**Subcellular compartment assignments of proteins in human iPSC-derived neurons (rows 1–346 of 3809)**

This map comes from a spatial proteomics experiment in neurons derived from human induced pluripotent stem cells (iNeurons). The cells were fractionated, and each protein was assigned to the organelle or compartment whose marker proteins it most closely tracked, including the Golgi, endoplasmic reticulum, lysosomes, mitochondria, peroxisomes, nuclear pore, nucleus, plasma membrane, ribosomes and cytosol.

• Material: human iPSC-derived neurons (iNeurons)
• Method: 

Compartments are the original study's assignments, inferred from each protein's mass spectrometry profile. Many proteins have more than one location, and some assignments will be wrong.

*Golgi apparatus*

| symbol | name | note |
| --- | --- | --- |
| ABHD13 | Protein ABHD13 |  |
| AP5M1 | AP-5 complex subunit mu-1 | UniProt's location: cytoplasm and cytosol |
| ARPC1B | Actin-related protein 2/3 complex subunit 1B | UniProt's location: cytoplasm and cytoskeleton |
| ATP1A2 | Sodium/potassium-transporting ATPase subunit alpha-2 |  |
| B3GALNT1 | UDP-GalNAc:beta-1,3-N-acetylgalactosaminyltransferase 1 |  |
| B3GALT6 | Beta-1,3-galactosyltransferase 6 |  |
| B3GAT3 | Galactosylgalactosylxylosylprotein 3-beta-glucuronosyltransferase 3 |  |
| B4GALT4 | Beta-1,4-galactosyltransferase 4 |  |
| B4GALT7 | Beta-1,4-galactosyltransferase 7 |  |
| B4GAT1 | Beta-1,4-glucuronyltransferase 1 |  |
| BET1L | BET1-like protein |  |
| BPNT2 | Golgi-resident adenosine 3',5'-bisphosphate 3'-phosphatase |  |
| BSDC1 | BSD domain-containing protein 1 |  |
| C1GALT1 | Glycoprotein-N-acetylgalactosamine 3-beta-galactosyltransferase 1 |  |
| C1GALT1C1 | C1GALT1-specific chaperone 1 |  |
| CANT1 | Soluble calcium-activated nucleotidase 1 |  |
| CASD1 | N-acetylneuraminate (7)9-O-acetyltransferase |  |
| CHPF2 | Chondroitin sulfate glucuronyltransferase |  |
| CHSY1 | Chondroitin sulfate synthase 1 |  |
| COG2 | Conserved oligomeric Golgi complex subunit 2 |  |
| COG5 | Conserved oligomeric Golgi complex subunit 5 |  |
| COG7 | Conserved oligomeric Golgi complex subunit 7 |  |
| DIPK1A | Divergent protein kinase domain 1A | UniProt's location: endoplasmic reticulum |
| DYM | Dymeclin |  |
| E9PSI1 | Transmembrane 9 superfamily member |  |
| ENTPD4 | Ectonucleoside triphosphate diphosphohydrolase 4 |  |
| EXTL2 | Exostosin-like 2 | UniProt's location: endoplasmic reticulum and secreted |
| EXTL3 | Exostosin-like 3 |  |
| FAM20B | Glycosaminoglycan xylosylkinase |  |
| FAM3C | Protein FAM3C | UniProt's location: secreted and cytoplasmic vesicle |
| FKRP | Ribitol 5-phosphate transferase FKRP |  |
| FUT8 | Alpha-(1,6)-fucosyltransferase |  |
| GALNT1 | Polypeptide N-acetylgalactosaminyltransferase 1 |  |
| GALNT11 | Polypeptide N-acetylgalactosaminyltransferase 11 |  |
| GALNT13 | Polypeptide N-acetylgalactosaminyltransferase 13 |  |
| GALNT16 | Polypeptide N-acetylgalactosaminyltransferase 16 |  |
| GALNT2 | Polypeptide N-acetylgalactosaminyltransferase 2 |  |
| GIGYF1 | GRB10-interacting GYF protein 1 |  |
| GLT8D1 | Glycosyltransferase 8 domain-containing protein 1 |  |
| GNPTAB | N-acetylglucosamine-1-phosphotransferase subunits alpha/beta |  |
| GNPTG | N-acetylglucosamine-1-phosphotransferase subunit gamma |  |
| GOLGA5 | Golgin subfamily A member 5 |  |
| GOLGB1 | Golgin subfamily B member 1 |  |
| GOLM2 | Protein GOLM2 |  |
| GOLPH3 | Golgi phosphoprotein 3 |  |
| GOSR1 | Golgi SNAP receptor complex member 1 |  |
| HS2ST1 | Heparan sulfate 2-O-sulfotransferase 1 |  |
| KIAA2013 | Uncharacterized protein KIAA2013 |  |
| LARGE1 | Xylosyl- and glucuronyltransferase LARGE1 |  |
| MAN1A2 | Mannosyl-oligosaccharide 1,2-alpha-mannosidase IB |  |
| MAN1B1 | Endoplasmic reticulum mannosyl-oligosaccharide 1,2-alpha-mannosidase | UniProt's location: endoplasmic reticulum |
| MAN2A1 | Alpha-mannosidase 2 |  |
| MANEAL | Glycoprotein endo-alpha-1,2-mannosidase-like protein |  |
| MGAT1 | Alpha-1,3-mannosyl-glycoprotein 2-beta-N-acetylglucosaminyltransferase |  |
| MGAT2 | Alpha-1,6-mannosyl-glycoprotein 2-beta-N-acetylglucosaminyltransferase |  |
| MLXIP | MLX-interacting protein | UniProt's location: cytoplasm and nucleus |
| MORC3 | MORC family CW-type zinc finger protein 3 | UniProt's location: nucleus and nucleoplasm |
| NDST1 | Bifunctional heparan sulfate N-deacetylase/N-sulfotransferase 1 |  |
| PAQR3 | Progestin and adipoQ receptor family member 3 |  |
| PGAP4 | GPI-N-acetylgalactosamine transferase PGAP4 |  |
| PHAF1 | Phagosome assembly factor 1 | UniProt's location: cytoplasm and preautophagosomal structure |
| POMGNT1 | Protein O-linked-mannose beta-1,2-N-acetylglucosaminyltransferase 1 |  |
| QDPR | Dihydropteridine reductase |  |
| QSOX2 | Sulfhydryl oxidase 2 |  |
| RABAC1 | Prenylated Rab acceptor protein 1 |  |
| RB1CC1 | RB1-inducible coiled-coil protein 1 | UniProt's location: nucleus and cytoplasm |
| RNFT2 | E3 ubiquitin-protein ligase RNFT2 |  |
| SDF4 | 45 kDa calcium-binding protein |  |
| SEC14L1 | SEC14-like protein 1 |  |
| SEC22A | Vesicle-trafficking protein SEC22a | UniProt's location: endoplasmic reticulum |
| SFT2D3 | Vesicle transport protein SFT2C |  |
| SLC30A5 | Proton-coupled zinc antiporter SLC30A5 |  |
| SLC30A6 | Zinc transporter 6 |  |
| SLC35A2 | UDP-galactose translocator |  |
| SLC35B2 | Adenosine 3'-phospho 5'-phosphosulfate transporter 1 |  |
| SLC35E1 | Solute carrier family 35 member E1 |  |
| SLC35E2B | Solute carrier family 35 member E2B |  |
| ST8SIA1 | Alpha-N-acetylneuraminide alpha-2,8-sialyltransferase |  |
| SYAP1 | Synapse-associated protein 1 |  |
| TM9SF2 | Transmembrane 9 superfamily member 2 |  |
| TM9SF3 | Transmembrane 9 superfamily member 3 |  |
| TM9SF4 | Transmembrane 9 superfamily member 4 |  |
| TMED4 | Transmembrane emp24 domain-containing protein 4 | UniProt's location: endoplasmic reticulum |
| TMEM115 | Transmembrane protein 115 |  |
| TMEM165 | Putative divalent cation/proton antiporter TMEM165 |  |
| TPST1 | Protein-tyrosine sulfotransferase 1 |  |
| TRIP11 | Thyroid receptor-interacting protein 11 |  |
| UGCG | Ceramide glucosyltransferase |  |
| ULK1 | Serine/threonine-protein kinase ULK1 | UniProt's location: cytoplasm and cytosol |
| ULK2 | Serine/threonine-protein kinase ULK2 | UniProt's location: cytoplasmic vesicle membrane |
| UXS1 | UDP-glucuronic acid decarboxylase 1 |  |
| VPS13B | Intermembrane lipid transfer protein VPS13B |  |
| YIPF3 | Protein YIPF3 |  |
| ZDHHC13 | Palmitoyltransferase ZDHHC13 |  |
| ZDHHC17 | Palmitoyltransferase ZDHHC17 |  |
| ZDHHC3 | Palmitoyltransferase ZDHHC3 |  |

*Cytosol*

| gene | protein name | note |
| --- | --- | --- |
| AAR2 | Protein AAR2 homolog |  |
| AARS1 | Alanine--tRNA ligase, cytoplasmic |  |
| AASDHPPT | L-aminoadipate-semialdehyde dehydrogenase-phosphopantetheinyl transferase |  |
| ABCF3 | ATP-binding cassette sub-family F member 3 |  |
| ABRACL | Costars family protein ABRACL |  |
| ABRAXAS2 | BRISC complex subunit Abraxas 2 |  |
| ACAP2 | Arf-GAP with coiled-coil, ANK repeat and PH domain-containing protein |  |
| ACAP3 | Arf-GAP with coiled-coil, ANK repeat and PH domain-containing protein 3 |  |
| ACAT2 | Acetyl-CoA acetyltransferase, cytosolic |  |
| ACBD6 | Acyl-CoA-binding domain-containing protein 6 |  |
| ACLY | ATP-citrate synthase |  |
| ACO1 | Cytoplasmic aconitate hydratase |  |
| ACOT7 | Cytosolic acyl coenzyme A thioester hydrolase |  |
| ACP1 | Low molecular weight phosphotyrosine protein phosphatase |  |
| ACSS2 | Acetyl-coenzyme A synthetase, cytoplasmic |  |
| ACTB | Actin beta |  |
| ACTBL2 | Beta-actin-like protein 2 |  |
| ACTN4 | Actinin alpha 4 |  |
| ACTR2 | Actin-related protein 2 |  |
| ACTR3 | Actin-related protein 3 |  |
| ADH5 | Alcohol dehydrogenase class-3 |  |
| ADISSP | Adipose-secreted signaling protein | UniProt's location: secreted |
| ADO | 2-aminoethanethiol dioxygenase |  |
| ADRM1 | Proteasomal ubiquitin receptor ADRM1 |  |
| ADSL | Adenylosuccinate lyase |  |
| ADSS2 | Adenylosuccinate synthetase isozyme 2 |  |
| AGL | Glycogen debranching enzyme |  |
| AGTPBP1 | Cytosolic carboxypeptidase 1 |  |
| AHCY | Adenosylhomocysteinase |  |
| AHCYL1 | S-adenosylhomocysteine hydrolase-like protein 1 |  |
| AHSA1 | Activator of 90 kDa heat shock protein ATPase homolog 1 |  |
| AK1 | Adenylate kinase isoenzyme 1 |  |
| AKAP10 | A-kinase anchor protein 10, mitochondrial |  |
| AKR1A1 | Aldo-keto reductase family 1 member A1 |  |
| AKR1B1 | Aldo-keto reductase family 1 member B1 |  |
| AKR1C1 | Aldo-keto reductase family 1 member C1 |  |
| AKT3 | RAC-gamma serine/threonine-protein kinase |  |
| ALAD | Delta-aminolevulinic acid dehydratase |  |
| ALDH16A1 | Aldehyde dehydrogenase family 16 member A1 |  |
| ALDOA | Fructose-bisphosphate aldolase A |  |
| ALDOC | Fructose-bisphosphate aldolase C |  |
| ALKBH4 | Alpha-ketoglutarate-dependent dioxygenase alkB homolog 4 |  |
| ALS2 | Alsin |  |
| ANKFY1 | Rabankyrin-5 |  |
| ANKMY2 | Ankyrin repeat and MYND domain-containing protein 2 | UniProt's location: cell projection and cilium |
| ANKRD50 | Ankyrin repeat domain-containing protein 50 | UniProt's location: endosome |
| ANXA7 | Annexin A7 |  |
| AP1S2 | AP complex subunit sigma |  |
| AP5Z1 | AP-5 complex subunit zeta-1 |  |
| APBA1 | Amyloid-beta A4 precursor protein-binding family A member 1 |  |
| APEH | Acylamino-acid-releasing enzyme |  |
| APIP | Methylthioribulose-1-phosphate dehydratase |  |
| APPL1 | DCC-interacting protein 13-alpha |  |
| APPL2 | DCC-interacting protein 13-beta |  |
| APRT | Adenine phosphoribosyltransferase |  |
| ARFGEF1 | Brefeldin A-inhibited guanine nucleotide-exchange protein 1 |  |
| ARHGEF7 | Rho guanine nucleotide exchange factor 7 |  |
| ARIH1 | E3 ubiquitin-protein ligase ARIH1 |  |
| ARIH2 | E3 ubiquitin-protein ligase ARIH2 |  |
| ARL2 | ADP-ribosylation factor-like protein 2 |  |
| ARL2BP | ADP-ribosylation factor-like protein 2-binding protein |  |
| ARL3 | ADP-ribosylation factor-like protein 3 |  |
| ARMC6 | Armadillo repeat-containing protein 6 |  |
| ARMH3 | Armadillo-like helical domain-containing protein 3 |  |
| ARMT1 | Damage-control phosphatase ARMT1 |  |
| ARPC1A | Actin-related protein 2/3 complex subunit 1A |  |
| ARPC2 | Actin-related protein 2/3 complex subunit 2 |  |
| ARPC3 | Actin-related protein 2/3 complex subunit 3 |  |
| ARPC5 | Actin-related protein 2/3 complex subunit 5 |  |
| ARPC5L | Actin-related protein 2/3 complex subunit 5-like protein |  |
| ARRB1 | Beta-arrestin-1 |  |
| AS3MT | Arsenite methyltransferase |  |
| ASMTL | Probable bifunctional dTTP/UTP pyrophosphatase/methyltransferase protein |  |
| ASNS | Asparagine synthetase [glutamine-hydrolyzing] |  |
| ASRGL1 | Isoaspartyl peptidase/L-asparaginase |  |
| ASS1 | Argininosuccinate synthase |  |
| ATCAY | Caytaxin |  |
| ATG3 | Ubiquitin-like-conjugating enzyme ATG3 |  |
| ATG7 | Ubiquitin-like modifier-activating enzyme ATG7 |  |
| ATIC | Bifunctional purine biosynthesis protein ATIC |  |
| ATOX1 | Copper transport protein ATOX1 |  |
| ATP6V1G2 | V-type proton ATPase subunit G 2 |  |
| BACH1 | Transcription regulator protein BACH1 | UniProt's location: nucleus |
| BAG3 | BAG family molecular chaperone regulator 3 |  |
| BAG4 | BAG family molecular chaperone regulator 4 |  |
| BAG5 | BAG family molecular chaperone regulator 5 |  |
| BBS7 | BBSome complex member BBS7 |  |
| BID | BH3-interacting domain death agonist |  |
| BLMH | Bleomycin hydrolase |  |
| BLVRA | Biliverdin reductase A |  |
| BLVRB | Flavin reductase (NADPH) |  |
| BPGM | Bisphosphoglycerate mutase |  |
| BPNT1 | 3'(2'),5'-bisphosphate nucleotidase 1 |  |
| BRAT1 | Integrator complex assembly factor BRAT1 |  |
| BROX | BRO1 domain-containing protein BROX | UniProt's location: nucleus |
| BTF3L4 | Transcription factor BTF3 homolog 4 |  |
| C1orf50 | Uncharacterized protein C1orf50 |  |
| C9orf72 | Guanine nucleotide exchange factor C9orf72 |  |
| CAB39 | Calcium-binding protein 39 |  |
| CACYBP | Calcyclin-binding protein |  |
| CAD | Multifunctional protein CAD |  |
| CALB1 | Calbindin |  |
| CAMK1D | Calcium/calmodulin-dependent protein kinase type 1D |  |
| CAND1 | Cullin-associated NEDD8-dissociated protein 1 |  |
| CAND2 | Cullin-associated NEDD8-dissociated protein 2 | UniProt's location: nucleus |
| CAP1 | Adenylyl cyclase-associated protein 1 | UniProt's location: cell membrane |
| CAP2 | Adenylyl cyclase-associated protein 2 | UniProt's location: cell membrane |
| CAPN1 | Calpain-1 catalytic subunit |  |
| CAPN2 | Calpain-2 catalytic subunit |  |
| CAPN7 | Calpain-7 | UniProt's location: nucleus |
| CARHSP1 | Calcium-regulated heat-stable protein 1 |  |
| CARM1 | Histone-arginine methyltransferase CARM1 |  |
| CASP3 | Caspase-3 |  |
| CASTOR2 | Cytosolic arginine sensor for mTORC1 subunit 2 |  |
| CBFB | Core-binding factor subunit beta | UniProt's location: nucleus |
| CBL | E3 ubiquitin-protein ligase CBL |  |
| CBLB | E3 ubiquitin-protein ligase CBL-B |  |
| CBR1 | Carbonyl reductase [NADPH] 1 |  |
| CBX2 | Chromobox protein homolog 2 | UniProt's location: nucleus and chromosome |
| CCDC22 | Coiled-coil domain-containing protein 22 |  |
| CCDC43 | Coiled-coil domain-containing protein 43 |  |
| CCDC6 | Coiled-coil domain-containing protein 6 |  |
| CCDC97 | Coiled-coil domain-containing protein 97 | UniProt's location: nucleus |
| CCT2 | T-complex protein 1 subunit beta |  |
| CCT3 | T-complex protein 1 subunit gamma |  |
| CCT4 | T-complex protein 1 subunit delta |  |
| CCT5 | T-complex protein 1 subunit epsilon |  |
| CCT6A | T-complex protein 1 subunit zeta |  |
| CCT7 | T-complex protein 1 subunit eta |  |
| CCT8 | T-complex protein 1 subunit theta |  |
| CDC34 | Ubiquitin-conjugating enzyme E2 R1 |  |
| CDC37 | Hsp90 co-chaperone Cdc37 |  |
| CDK5 | Cyclin-dependent kinase 5 |  |
| CDKN2D | Cyclin-dependent kinase 4 inhibitor D |  |
| CDV3 | Protein CDV3 homolog |  |
| CHKA | Choline kinase alpha |  |
| CHML | Rab proteins geranylgeranyltransferase component A 2 |  |
| CHMP3 | Charged multivesicular body protein 3 |  |
| CHMP4B | Charged multivesicular body protein 4b |  |
| CHN2 | Chimaerin |  |
| CHORDC1 | Cysteine and histidine-rich domain-containing protein 1 |  |
| CHUK | Inhibitor of nuclear factor kappa-B kinase subunit alpha |  |
| CHURC1 | Protein Churchill |  |
| CIAO2B | Cytosolic iron-sulfur assembly component 2B |  |
| CIAPIN1 | Anamorsin |  |
| CIT | Citron Rho-interacting kinase |  |
| CKB | Creatine kinase B-type |  |
| CLIC1 | Chloride intracellular channel protein 1 |  |
| CLIC4 | Chloride intracellular channel protein 4 |  |
| CLIP1 | CAP-Gly domain-containing linker protein 1 |  |
| CLIP2 | CAP-Gly domain-containing linker protein 2 |  |
| CNBP | CCHC-type zinc finger nucleic acid binding protein |  |
| CNDP2 | Cytosolic non-specific dipeptidase |  |
| CNN3 | Calponin-3 |  |
| CNRIP1 | CB1 cannabinoid receptor-interacting protein 1 |  |
| COASY | Bifunctional coenzyme A synthase |  |
| COMMD4 | COMM domain-containing protein 4 |  |
| COMMD5 | COMM domain-containing protein 5 |  |
| COMMD8 | COMM domain-containing protein 8 |  |
| COMMD9 | COMM domain-containing protein 9 |  |
| COPRS | Coordinator of PRMT5 and differentiation stimulator | UniProt's location: nucleus |
| COPS2 | COP9 signalosome complex subunit 2 |  |
| COPS3 | COP9 signalosome complex subunit 3 |  |
| COPS4 | COP9 signalosome complex subunit 4 |  |
| COPS5 | COP9 signalosome complex subunit 5 |  |
| COPS6 | COP9 signalosome complex subunit 6 |  |
| COPS7B | COP9 signalosome complex subunit 7b |  |
| CORO7 | Coronin-7 |  |
| CPNE1 | Copine-1 |  |
| CPNE2 | Copine-2 |  |
| CPNE3 | Copine-3 |  |
| CPPED1 | Serine/threonine-protein phosphatase CPPED1 |  |
| CRABP2 | Cellular retinoic acid-binding protein 2 |  |
| CRADD | Death domain-containing protein CRADD |  |
| CRK | Adapter molecule crk |  |
| CRKL | Crk-like protein |  |
| CRMP1 | Dihydropyrimidinase-related protein 1 |  |
| CRTC3 | CREB-regulated transcription coactivator 3 |  |
| CSK | Tyrosine-protein kinase CSK |  |
| CTBP2 | C-terminal-binding protein 2 | UniProt's location: nucleus and synapse |
| CTPS1 | CTP synthase 1 |  |
| CTPS2 | CTP synthase 2 |  |
| CTTN | Src substrate cortactin |  |
| CUL1 | Cullin-1 |  |
| CUL2 | Cullin-2 | UniProt's location: nucleus |
| CUL5 | Cullin-5 | UniProt's location: nucleus |
| CYB5R4 | Cytochrome b5 reductase 4 | UniProt's location: endoplasmic reticulum |
| CYRIA | CYFIP-related Rac1 interactor A | UniProt's location: membrane |
| CYRIB | CYFIP related Rac1 interactor B |  |
| CZIB | CXXC motif containing zinc binding protein |  |
| DAP | Death-associated protein 1 |  |
| DBI | Acyl-CoA-binding protein | UniProt's location: endoplasmic reticulum and Golgi |
| DBNL | Drebrin-like protein |  |
| DCK | Deoxycytidine kinase | UniProt's location: nucleus |
| DCTPP1 | dCTP pyrophosphatase 1 |  |
| DCUN1D1 | DCN1-like protein 1 |  |
| DDAH2 | Putative hydrolase DDAH2 |  |
| DDT | D-dopachrome decarboxylase |  |
| DDX25 | ATP-dependent RNA helicase DDX25 |  |
| DERA | Deoxyribose-phosphate aldolase |  |
| DFFA | DNA fragmentation factor subunit alpha |  |
| DGKQ | Diacylglycerol kinase theta |  |
| DHRS11 | Dehydrogenase/reductase SDR family member 11 | UniProt's location: secreted |
| DIAPH1 | Protein diaphanous homolog 1 |  |
| DIS3L2 | DIS3-like exonuclease 2 |  |
| DLGAP4 | Disks large-associated protein 4 | UniProt's location: membrane |
| DMD | Dystrophin |  |
| DNAJC12 | DnaJ homolog subfamily C member 12 |  |
| DNM2 | Dynamin-2 |  |
| DOCK3 | Dedicator of cytokinesis protein 3 |  |
| DOHH | Deoxyhypusine hydroxylase |  |
| DPCD | Protein DPCD |  |
| DPP3 | Dipeptidyl peptidase 3 |  |
| DPP9 | Dipeptidyl peptidase 9 |  |
| DPYSL2 | Dihydropyrimidinase-related protein 2 |  |
| DPYSL3 | Dihydropyrimidinase-related protein 3 |  |
| DPYSL4 | Dihydropyrimidinase-related protein 4 |  |
| DPYSL5 | Dihydropyrimidinase-related protein 5 |  |
| DSTN | Destrin |  |
| DTNBP1 | Dystrobrevin binding protein 1 |  |
| DTWD2 | tRNA-uridine aminocarboxypropyltransferase 2 |  |
| DUSP3 | Dual specificity protein phosphatase 3 |  |
| DYNLT3 | Dynein light chain Tctex-type 3 |  |
| E5RI56 | S-phase kinase-associated protein 1 |  |
| EEF2 | Elongation factor 2 |  |
| EFHD2 | EF-hand domain-containing protein D2 | UniProt's location: membrane raft |
| EIF1AD | Probable RNA-binding protein EIF1AD | UniProt's location: nucleus |
| EIF2B1 | Translation initiation factor eIF2B subunit alpha |  |
| EIF2B2 | Translation initiation factor eIF2B subunit beta |  |
| EIF2B3 | Translation initiation factor eIF2B subunit gamma |  |
| EIF2B5 | Translation initiation factor eIF2B subunit epsilon |  |
| EIF4EBP2 | Eukaryotic translation initiation factor 4E-binding protein 2 |  |
| EIF5 | Eukaryotic translation initiation factor 5 |  |
| EIF5A | Eukaryotic translation initiation factor 5A-1 |  |
| ELMO2 | Engulfment and cell motility protein 2 |  |
| ENO1 | Alpha-enolase |  |
| ENO2 | Gamma-enolase |  |
| ENOPH1 | Enolase-phosphatase E1 |  |
| EPM2AIP1 | EPM2A-interacting protein 1 | UniProt's location: endoplasmic reticulum |
| EPN1 | Epsin-1 |  |
| EVI5L | EVI5-like protein |  |
| F8A1 | 40-kDa huntingtin-associated protein |  |
| FAM169A | Soluble lamin-associated protein of 75 kDa | UniProt's location: nucleus |
| FAM221A | Protein FAM221A |  |
| FASN | Fatty acid synthase |  |
| FBXL15 | F-box/LRR-repeat protein 15 |  |
| FBXL16 | F-box/LRR-repeat protein 16 |  |
| FBXL18 | F-box/LRR-repeat protein 18 |  |
| FBXO2 | F-box only protein 2 |  |
| FBXO21 | F-box only protein 21 |  |

The nuclear pore class is dominated by genuine nucleoporins such as NUP107, NUP155, NUP93 and NUP62, along with RANGAP1. The peroxisome class includes catalase, ACOX1 and the PEX13 and PEX26 import machinery. A few assignments, such as G6PD to peroxisomes and SCAPER to ribosomes, are less conventional and may reflect co-fractionation.